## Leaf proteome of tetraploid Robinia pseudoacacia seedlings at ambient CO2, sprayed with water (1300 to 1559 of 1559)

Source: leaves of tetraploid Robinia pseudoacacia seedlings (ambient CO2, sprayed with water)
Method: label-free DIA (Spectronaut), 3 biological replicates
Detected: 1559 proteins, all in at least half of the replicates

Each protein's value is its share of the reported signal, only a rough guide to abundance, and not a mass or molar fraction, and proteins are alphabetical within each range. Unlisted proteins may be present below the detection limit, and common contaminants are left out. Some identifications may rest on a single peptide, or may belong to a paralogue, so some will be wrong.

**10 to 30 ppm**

| id | description | organism |
| --- | --- | --- |
| A0A1C7D4D2 | Photosystem II reaction center protein L | Robinia pseudoacacia |
| A0A510B1P5 | WRKY transcription factor | Robinia pseudoacacia |
| A7DX10 | Peptidyl-prolyl cis-trans isomerase | Lotus japonicus |
| CHC2 | Clathrin heavy chain | Lotus japonicus |
| CHI3/CHI1 | Chalcone--flavanone isomerase 3 | Lotus japonicus |
| CM0545.410.nc | CM0545.410.nc protein | Lotus japonicus |
| CM0545.530.nc | CM0545.530.nc protein | Lotus japonicus |
| COQ3 | Ubiquinone biosynthesis O-methyltransferase, mitochondrial | Lotus japonicus |
| D7UPM8 | WD40 repeat nucleoporin similar to SEH1 | Lotus japonicus |
| GPA1 | Guanine nucleotide-binding protein alpha-1 subunit | Lotus japonicus |
| I3RZ67 | ANK_REP_REGION domain-containing protein | Lotus japonicus |
| I3RZ71 | G10 protein | Lotus japonicus |
| I3RZB9 | FHA domain-containing protein | Lotus japonicus |
| I3RZF8 | PSMD12/CSN4-like N-terminal domain-containing protein | Lotus japonicus |
| I3RZH7 | 60S acidic ribosomal protein P3 | Lotus japonicus |
| I3RZM9 | GrpE protein homolog | Lotus japonicus |
| I3RZU7 | Uncharacterized protein | Lotus japonicus |
| I3S0F9 | Uncharacterized protein | Lotus japonicus |
| I3S0U0 | Ubiquitin-like modifier-activating enzyme 5 | Lotus japonicus |
| I3S0X1 | PRKCSH domain-containing protein | Lotus japonicus |
| I3S0X4 | LigB domain-containing protein | Lotus japonicus |
| I3S182 | Thioredoxin domain-containing protein | Lotus japonicus |
| I3S1G0 | Thioredoxin domain-containing protein | Lotus japonicus |
| I3S1G4 | DUF1499 domain-containing protein | Lotus japonicus |
| I3S1N5 | Uncharacterized protein | Lotus japonicus |
| I3S1P0 | H15 domain-containing protein | Lotus japonicus |
| I3S1Z3 | RF_PROK_I domain-containing protein | Lotus japonicus |
| I3S2I7 | Pribosyltran_N domain-containing protein | Lotus japonicus |
| I3S2R9 | Reticulon-like protein | Lotus japonicus |
| I3S362 | Vps5 domain-containing protein | Lotus japonicus |
| I3S398 | Ribosomal_L14e domain-containing protein | Lotus japonicus |
| I3S3J4 | Short-chain dehydrogenase TIC 32, chloroplastic-like | Lotus japonicus |
| I3S3P5 | Ribosomal protein L32e | Lotus japonicus |
| I3S3W7 | Uncharacterized protein ycf23 | Lotus japonicus |
| I3S3Z5 | Imidazole glycerol-phosphate synthase | Lotus japonicus |
| I3S4T0 | Hydrolase_4 domain-containing protein | Lotus japonicus |
| I3S598 | Uncharacterized protein | Lotus japonicus |
| I3S5C7 | Diaminopimelate epimerase | Lotus japonicus |
| I3S5G9 | V-type proton ATPase subunit H | Lotus japonicus |
| I3S5V0 | SAM domain-containing protein | Lotus japonicus |
| I3S5W6 | Protein kinase domain-containing protein | Lotus japonicus |
| I3S649 | PaO domain-containing protein | Lotus japonicus |
| I3S6E8 | FAM192A_Fyv6_N domain-containing protein | Lotus japonicus |
| I3S6I1 | Thioredoxin domain-containing protein | Lotus japonicus |
| I3S6L2 | AP complex subunit sigma | Lotus japonicus |
| I3S6M8 | Cytochrome b5 heme-binding domain-containing protein | Lotus japonicus |
| I3S708 | AD domain-containing protein | Lotus japonicus |
| I3S7N7 | NmrA domain-containing protein | Lotus japonicus |
| I3S832 | Thioredoxin domain-containing protein | Lotus japonicus |
| I3S8P2 | Transcription initiation factor IIA subunit 2 | Lotus japonicus |
| I3S8Z5 | WD_REPEATS_REGION domain-containing protein | Lotus japonicus |
| I3S918 | Eukaryotic translation initiation factor 6 | Lotus japonicus |
| I3SAD0 | DUF4149 domain-containing protein | Lotus japonicus |
| I3SAE1 | CMP/dCMP-type deaminase domain-containing protein | Lotus japonicus |
| I3SAX8 | Cytochrome b-c1 complex subunit Rieske, mitochondrial | Lotus japonicus |
| I3SB15 | Uncharacterized protein | Lotus japonicus |
| I3SBH1 | Uncharacterized protein | Lotus japonicus |
| I3SBL1 | RRM domain-containing protein | Lotus japonicus |
| I3SC66 | Pyridoxal kinase | Lotus japonicus |
| I3SC80 | AAA domain-containing protein | Lotus japonicus |
| I3SCM4 | WD_REPEATS_REGION domain-containing protein | Lotus japonicus |
| I3SCP2 | RNA polymerase subunit H/Rpb5 C-terminal domain-containing protein | Lotus japonicus |
| I3SD10 | Uncharacterized protein | Lotus japonicus |
| I3SD51 | Vesicle-fusing ATPase | Lotus japonicus |
| I3SD52 | Uncharacterized protein | Lotus japonicus |
| I3SDB6 | Uncharacterized protein | Lotus japonicus |
| I3SDW6 | Ubiquitin-like domain-containing protein | Lotus japonicus |
| I3SE06 | Fe2OG dioxygenase domain-containing protein | Lotus japonicus |
| I3SE14 | LRRNT_2 domain-containing protein | Lotus japonicus |
| I3SE84 | TPT domain-containing protein | Lotus japonicus |
| I3SET9 | Pre-mRNA-splicing factor SPF27 homolog | Lotus japonicus |
| I3SEX3 | 4-hydroxy-3-methylbut-2-enyl diphosphate reductase | Lotus japonicus |
| I3SFM8 | Metal tolerance protein 1-like | Lotus japonicus |
| I3SG18 | RNA helicase | Lotus japonicus |
| I3SG53 | Xyloglucan endotransglucosylase/hydrolase | Lotus japonicus |
| I3SGH4 | Amino_oxidase domain-containing protein | Lotus japonicus |
| I3SHE7 | Calcyclin-binding protein | Lotus japonicus |
| I3SHQ5 | Peroxidase | Lotus japonicus |
| I3SHT8 | Eukaryotic translation initiation factor 4C | Lotus japonicus |
| I3SHY6 | Dehydrogenase/reductase SDR family member 12 | Lotus japonicus |
| I3SHZ5 | Peroxidase | Lotus japonicus |
| I3SHZ7 | UBX domain-containing protein | Lotus japonicus |
| I3SIJ3 | Uncharacterized protein | Lotus japonicus |
| I3SIS2 | SWIB domain-containing protein | Lotus japonicus |
| I3SJ01 | Beta-glucosidase | Lotus japonicus |
| I3SJ98 | DUF1640 domain-containing protein | Lotus japonicus |
| I3SJA5 | Uncharacterized protein | Lotus japonicus |
| I3SJQ0 | SH3 domain-containing protein | Lotus japonicus |
| I3SK50 | Single-stranded DNA-binding protein | Lotus japonicus |
| I3SKY7 | ENTH domain-containing protein | Lotus japonicus |
| I3SKY8 | Trafficking protein particle complex subunit | Lotus japonicus |
| I3SL15 | uracil phosphoribosyltransferase | Lotus japonicus |
| I3SLF3 | FAS1 domain-containing protein | Lotus japonicus |
| I3SM88 | Structural constituent of ribosome | Lotus japonicus |
| I3SMD8 | Acetohydroxy-acid synthase small subunit | Lotus japonicus |
| I3SMK2 | t-SNARE coiled-coil homology domain-containing protein | Lotus japonicus |
| I3SN90 | Cupin type-1 domain-containing protein | Lotus japonicus |
| I3SNA4 | Usp domain-containing protein | Lotus japonicus |
| I3SNF1 | Uncharacterized protein | Lotus japonicus |
| I3SNG9 | 65-kDa microtubule-associated protein 1 | Lotus japonicus |
| I3SNN4 | Aminotran_1_2 domain-containing protein | Lotus japonicus |
| I3SNU2 | EF-hand domain-containing protein | Lotus japonicus |
| I3SNW3 | DCC family protein | Lotus japonicus |
| I3SNW6 | Omp85 domain-containing protein | Lotus japonicus |
| I3SPG9 | WD_REPEATS_REGION domain-containing protein | Lotus japonicus |
| I3SQB1 | Fumarylacetoacetase | Lotus japonicus |
| I3SR22 | Derlin | Lotus japonicus |
| I3SR80 | Copine domain-containing protein | Lotus japonicus |
| I3SRH6 | UDP-glycosyltransferases domain-containing protein | Lotus japonicus |
| I3SS06 | Protein disulfide-isomerase | Lotus japonicus |
| I3SS30 | TRASH domain-containing protein | Lotus japonicus |
| I3SS77 | ArsA/GET3 Anion-transporting ATPase-like domain-containing protein | Lotus japonicus |
| I3ST60 | Arginine biosynthesis bifunctional protein ArgJ, chloroplastic | Lotus japonicus |
| I3ST66 | Uncoupling protein | Lotus japonicus |
| I3ST84 | 40S ribosomal protein S23 | Lotus japonicus |
| I3STA6 | Inactive shikimate kinase like 1, chloroplastic | Lotus japonicus |
| I3STP2 | Phosphoglycerate mutase-like protein AT74H | Lotus japonicus |
| I3STS5 | M20_dimer domain-containing protein | Lotus japonicus |
| I3SUS0 | Protein SSUH2 homolog | Lotus japonicus |
| I3SV78 | Uncharacterized protein | Lotus japonicus |
| I3SVK0 | Uncharacterized protein | Lotus japonicus |
| I3SVR2 | Quinolinate synthase | Lotus japonicus |
| I3SVT5 | DUF1279 domain-containing protein | Lotus japonicus |
| I3SVY0 | Calcineurin B-like protein | Lotus japonicus |
| I3SW23 | NEDD8-activating enzyme E1 regulatory subunit | Lotus japonicus |
| I3SWR2 | Succinate dehydrogenase assembly factor 2, mitochondrial | Lotus japonicus |
| I3SY55 | Phosphoglycerate kinase | Lotus japonicus |
| I3SY59 | Plastocyanin-like domain-containing protein | Lotus japonicus |
| I3SYA2 | BPI2 domain-containing protein | Lotus japonicus |
| I3SYG4 | PHD finger-like domain-containing protein 5B | Lotus japonicus |
| I3SYR3 | DUF1681 domain-containing protein | Lotus japonicus |
| I3SZ67 | CorC_HlyC domain-containing protein | Lotus japonicus |
| I3SZ71 | Glutathione transferase | Lotus japonicus |
| I3SZF9 | B2-adapt-app_C domain-containing protein | Lotus japonicus |
| I3SZX0 | Calreticulin | Lotus japonicus |
| I3SZY3 | Translin | Lotus japonicus |
| I3T032 | Mitochondrial import inner membrane translocase subunit | Lotus japonicus |
| I3T082 | Small ribosomal subunit protein cS22 | Lotus japonicus |
| I3T1W6 | VPS37 C-terminal domain-containing protein | Lotus japonicus |
| I3T213 | RNA_pol_L_2 domain-containing protein | Lotus japonicus |
| I3T2H2 | Uncharacterized protein | Lotus japonicus |
| I3T2J3 | UBA_e1_C domain-containing protein | Lotus japonicus |
| I3T2R1 | eRF1_1 domain-containing protein | Lotus japonicus |
| I3T2Y8 | SOUL heme-binding protein | Lotus japonicus |
| I3T2Z4 | RW1-like protein | Lotus japonicus |
| I3T312 | RRM domain-containing protein | Lotus japonicus |
| I3T3C1 | ATPase_AAA_core domain-containing protein | Lotus japonicus |
| I3T3K7 | PK_C domain-containing protein | Lotus japonicus |
| I3T3V9 | WD_REPEATS_REGION domain-containing protein | Lotus japonicus |
| I3T535 | N-acetyltransferase domain-containing protein | Lotus japonicus |
| I3T5I2 | GRAM domain-containing protein | Lotus japonicus |
| I3T5M9 | Acetohydroxy-acid reductoisomerase | Lotus japonicus |
| I3T5V4 | Aldo_ket_red domain-containing protein | Lotus japonicus |
| I3T6C5 | DUF642 domain-containing protein | Lotus japonicus |
| I3T6C7 | ATP phosphoribosyltransferase | Lotus japonicus |
| I3T6N2 | Uncharacterized protein | Lotus japonicus |
| I3T6Q8 | Peroxidase | Lotus japonicus |
| I3T6X7 | Uncharacterized protein | Lotus japonicus |
| I3T7M9 | Fe2OG dioxygenase domain-containing protein | Lotus japonicus |
| I3T827 | Transcription initiation factor IIF subunit beta | Lotus japonicus |
| I3T8V8 | Uncharacterized protein | Lotus japonicus |
| I3T934 | Polygalacturonase | Lotus japonicus |
| I3T954 | Uncharacterized protein | Lotus japonicus |
| I3T9L0 | HMG box domain-containing protein | Lotus japonicus |
| I3T9N3 | UBC core domain-containing protein | Lotus japonicus |
| I3T9V3 | NTF2 domain-containing protein | Lotus japonicus |
| I3TA46 | PSMD12/CSN4-like N-terminal domain-containing protein | Lotus japonicus |
| I3TA49 | Seryl-tRNA synthetase | Lotus japonicus |
| I3TA87 | Uncharacterized protein | Lotus japonicus |
| I3TAB6 | Small ribosomal subunit protein mS23 | Lotus japonicus |
| inv1 | Alkaline/neutral invertase | Lotus japonicus |
| IVD | Putative isovaleryl-CoA dehydrogenase/auxin binding protein | Robinia pseudoacacia |
| Lj9 | 9/13-hydroperoxide lyase | Lotus japonicus |
| lox1 | Lipoxygenase | Sesbania rostrata |
| MT2 | Metallothionein type 2 | Sesbania drummondii |
| ndhE | NAD(P)H-quinone oxidoreductase subunit 4L, chloroplastic | Robinia pseudoacacia |
| pin3 | Peptidyl-prolyl cis-trans isomerase | Lotus japonicus |
| pt2 | Phosphate transporter | Sesbania rostrata |
| Q05JY3 | NmrA domain-containing protein | Lotus japonicus |
| Q70I39 | Coatomer subunit alpha | Lotus japonicus |
| RAB11C | Ras-related protein Rab11C | Lotus japonicus |
| rpl20 | 50S ribosomal protein L20, chloroplastic | Robinia pseudoacacia |
| susy | Sucrose synthase | Lotus japonicus |
| XET | Xyloglucan:xyloglucosyl transferase | Robinia pseudoacacia |

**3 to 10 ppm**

| gene or accession | name | organism |
| --- | --- | --- |
| A0A2H4MDA2 | Beta-ketoacyl-[acyl-carrier-protein] synthase I | Lotus japonicus |
| A0A6H0EHE6 | NADH-quinone oxidoreductase subunit D | Sesbania grandiflora |
| A1IIA2 | Phytochrome | Lotus japonicus |
| C0A1G9 | WDR transcriptional factor TTG1 | Lotus japonicus |
| I3RZL3 | ADP-ribosylation factor-related protein 1 | Lotus japonicus |
| I3S0K6 | Seryl-tRNA synthetase | Lotus japonicus |
| I3S0S7 | Alpha-1,3-mannosyl-glycoprotein 2-beta-N-acetylglucosaminyltransferase | Lotus japonicus |
| I3S150 | Proteasome subunit beta | Lotus japonicus |
| I3S476 | ABC transporter domain-containing protein | Lotus japonicus |
| I3S530 | UDPGT domain-containing protein | Lotus japonicus |
| I3S5C1 | Fe2OG dioxygenase domain-containing protein | Lotus japonicus |
| I3S5I6 | Glyco_hydro_19_cat domain-containing protein | Lotus japonicus |
| I3S6P1 | UBA domain-containing protein | Lotus japonicus |
| I3S7Z4 | ADP-ribosylation factor-like protein 5 | Lotus japonicus |
| I3S803 | Phosphoglycerate mutase-like protein 1 | Lotus japonicus |
| I3S8K4 | Mitochondrial import inner membrane translocase subunit | Lotus japonicus |
| I3S928 | Ureidoglycolate hydrolase | Lotus japonicus |
| I3S9C3 | Histone H2B | Lotus japonicus |
| I3S9G1 | FKBP12-interacting protein of 37 kDa | Lotus japonicus |
| I3SA62 | Lactamase_B domain-containing protein | Lotus japonicus |
| I3SBX1 | Protein-serine/threonine phosphatase | Lotus japonicus |
| I3SF08 | Rho GDP-dissociation inhibitor 1-like | Lotus japonicus |
| I3SF45 | N-acetyltransferase domain-containing protein | Lotus japonicus |
| I3SFS7 | Uncharacterized protein | Lotus japonicus |
| I3SFX1 | Abhydrolase_3 domain-containing protein | Lotus japonicus |
| I3SGC2 | Peroxidase | Lotus japonicus |
| I3SGK5 | Thiolase_C domain-containing protein | Lotus japonicus |
| I3SII3 | TPR_REGION domain-containing protein | Lotus japonicus |
| I3SJD4 | Xyloglucan endotransglucosylase/hydrolase | Lotus japonicus |
| I3SKX3 | Ribosomal protein S16 | Lotus japonicus |
| I3SLG6 | ABC transporter B family member 25 | Lotus japonicus |
| I3SLP4 | SynN domain-containing protein | Lotus japonicus |
| I3SN35 | AB hydrolase-1 domain-containing protein | Lotus japonicus |
| I3SR05 | NADH-ubiquinone reductase complex 1 MLRQ subunit | Lotus japonicus |
| I3STN5 | RRM domain-containing protein | Lotus japonicus |
| I3SUL2 | Arf-GAP domain-containing protein | Lotus japonicus |
| I3SUV2 | Rubredoxin-like domain-containing protein | Lotus japonicus |
| I3SXB6 | 40S ribosomal protein S7 | Lotus japonicus |
| I3SXX9 | LisH domain-containing protein | Lotus japonicus |
| I3SZ56 | Exocyst subunit Exo70 family protein | Lotus japonicus |
| I3SZB3 | GUN4 domain-containing protein | Lotus japonicus |
| I3SZN0 | Plastocyanin-like domain-containing protein | Lotus japonicus |
| I3T0H6 | C3H1-type domain-containing protein | Lotus japonicus |
| I3T182 | SHSP domain-containing protein | Lotus japonicus |
| I3T1P8 | Aha1_N domain-containing protein | Lotus japonicus |
| I3T1X6 | SER_THR_PHOSPHATASE domain-containing protein | Lotus japonicus |
| I3T2J8 | AB hydrolase-1 domain-containing protein | Lotus japonicus |
| I3T3Q3 | NAD(P)-bd_dom domain-containing protein | Lotus japonicus |
| I3T5K4 | Plastid lipid-associated protein/fibrillin conserved domain-containing protein | Lotus japonicus |
| I3T5Z7 | Ribosomal protein L37 | Lotus japonicus |
| I3T6E5 | Glutathione transferase | Lotus japonicus |
| I3T713 | PGG domain-containing protein | Lotus japonicus |
| I3T892 | DOG1 domain-containing protein | Lotus japonicus |
| I3T9F4 | GST N-terminal domain-containing protein | Lotus japonicus |
| rbcL | Ribulose bisphosphate carboxylase large chain | Hippocrepis emerus |
| RBCS | Ribulose bisphosphate carboxylase small subunit | Lotus japonicus |
| rpoB | DNA-directed RNA polymerase subunit beta | Robinia pseudoacacia |

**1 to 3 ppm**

| id | protein name |
| --- | --- |
| B2ZGM6 | Starch synthase V |
| C6ZKJ1 | ELF4-like protein |
| I3RZG7 | Uncharacterized protein |
| I3S3L7 | Transferring glycosyl group transferase |
| I3SAG4 | Tocopherol cyclase |
| I3SJ46 | Heparanase-like protein 3 |
| I3SKR2 | CBFD_NFYB_HMF domain-containing protein |
| I3SKR7 | CIA30 domain-containing protein |
| I3SLV1 | Remorin C-terminal domain-containing protein |
| I3SMS6 | Early light-induced protein |
| I3SNB3 | Ribonuclease T(2) |
| I3SQI6 | TNase-like domain-containing protein |
| I3SUN5 | PHB domain-containing protein |
| I3SZ73 | Prolyl 4-hydroxylase alpha subunit domain-containing protein |
| I3SZV0 | Plastidal glycolate/glycerate translocator 1, chloroplastic |
| I3T4E8 | TatD related DNase |
| SGT1 | Sterol glucosyltransferase 1 |

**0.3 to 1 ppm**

| gene or accession | description |
| --- | --- |
| I3S7K6 | Uncharacterized protein |
| I3TAM9 | DUF676 domain-containing protein |